Mouse left ventricle proteome at 20 versus 3 months of age

Left ventricles were taken from saline-perfused hearts of male C57BL/6J mice at 20 months (old) and 3 months (young) and analysed by label-free data-independent acquisition mass spectrometry. Mice of this strain live roughly two to two and a half years, so 20 months corresponds to late life, when cardiac fibrosis and stiffening become common.

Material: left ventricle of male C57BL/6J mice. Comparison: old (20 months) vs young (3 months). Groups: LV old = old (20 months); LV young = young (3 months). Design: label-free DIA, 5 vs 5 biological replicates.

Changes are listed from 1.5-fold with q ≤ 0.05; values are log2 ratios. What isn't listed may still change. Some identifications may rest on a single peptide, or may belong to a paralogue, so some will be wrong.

Of 4617 proteins compared, 62 were higher and 13 lower in “LV old” than in “LV young”.

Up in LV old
- A1bg; +5.3
- Ighm; +2.6
- Acsm5; +1.9
- Lgals3; +1.9
- Abat; +1.7
- Cd5l; +1.6
- Myot; +1.5
- Postn; +1.5
- Inmt; +1.4
- Itih4; +1.3
- Creg1; +1.3
- Ctsf; +1.2
- Bdh1; +1.1
- Cp; +1.1
- Myl1; +1.1
- Col5a1; +1.0
- Col1a2; +1.0
- Npl; +1.0
- Ifi204; +1.0
- H2-Ab1; +1.0
- Ctsz; +1.0
- Clec10a; +1.0
- Fmo2; +0.9
- Pfkfb1; +0.9
- Akr1c13; +0.9
- Col6a1; +0.9
- Tgfbi; +0.9
- Col6a2; +0.9
- Mfge8; +0.9
- Col18a1; +0.9
- Tbc1d10b; +0.9
- Gsta2/Gsta1; +0.8
- Nudt16; +0.8
- Prune2; +0.8
- Dpp7; +0.8
- Bgn; +0.8
- Ambp; +0.8
- Ftl1; +0.8
- Lcp1; +0.8
- Asah1; +0.8
- Gck; +0.7
- Capg; +0.7
- S100a4; +0.7
- Maoa; +0.7
- Fah; +0.7
- Sfxn3; +0.7
- Myof; +0.7
- Hexb; +0.7
- Ifih1; +0.7
- Itih1; +0.7
- Vtn; +0.7
- Ifi205a; +0.7
- Tspan2; +0.7
- Mrc1; +0.7
- Fbln2; +0.6
- Ppt1; +0.6
- Arsb; +0.6
- Pglyrp2; +0.6
- Gltp; +0.6
- Ctsd; +0.6
- Ephx1; +0.6
- Gulp1; +0.6

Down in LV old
- Sytl4; -2.6
- Ston1; -1.8
- Mug1; -1.6
- Tmem35a; -1.5
- Serpina3k; -1.0
- Sntb1; -1.0
- C8a; -1.0
- Ide; -0.9
- Cdk6; -0.9
- Rbpms2; -0.7
- Pde1c; -0.7
- Mpv17; -0.6
- Hacd1; -0.6

Collagens (types I, V and VI), periostin and TGF-beta-induced protein rise in the old ventricle, in line with age-related fibrosis, as do lysosomal cathepsins F and Z. Many of the largest shifts are circulating proteins, such as alpha-1B-glycoprotein and IgM heavy chain rising and murinoglobulin-1 and serine protease inhibitor A3K falling, so they likely reflect ageing plasma retained in the tissue rather than cardiomyocyte changes. Several liver-type enzymes (ACSM5, PFKFB1, AKR1C13) also increase, which is unexpected for heart and worth treating with caution.